== 3-hydroxyisobutyrate dehydrogenase (hibadhb), Danio rerio ==

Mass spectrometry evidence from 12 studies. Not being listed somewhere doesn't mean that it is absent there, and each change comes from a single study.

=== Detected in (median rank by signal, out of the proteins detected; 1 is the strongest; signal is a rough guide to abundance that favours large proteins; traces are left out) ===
- atrium	no. 180 of 5300 (1 study)
- ventricle	no. 180 of 5000 (1 study)
- eye	no. 320 of 2700 (1 study)
- heart	no. 220 of 1200 (1 study)
- heart ventricle	no. 140 of 440 (1 study)
- larval trunk	no. 560 of 5700 (1 study)
- heart atrium	no. 270 of 830 (1 study)
- larva	no. 890 of 6000 (1 study)
- PAC2 cells	no. 1300 of 6400 (1 study)
- endothelial cells	no. 810 of 2000 (1 study)
- liver	no. 1400 of 5200 (1 study)
- sperm	no. 1800 of 4700 (1 study)

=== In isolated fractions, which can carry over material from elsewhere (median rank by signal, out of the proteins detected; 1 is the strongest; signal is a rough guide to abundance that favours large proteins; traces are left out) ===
- skeletal muscle, mitochondria	no. 250 of 1100 (1 study)

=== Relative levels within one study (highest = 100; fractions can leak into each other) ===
- fractions of heart ventricle: whole 100, half-decellularized extracellular matrix 47

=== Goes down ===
- whole eyes of adult zebrafish | bbs1 knockout vs wild type | 1.5× (n=4)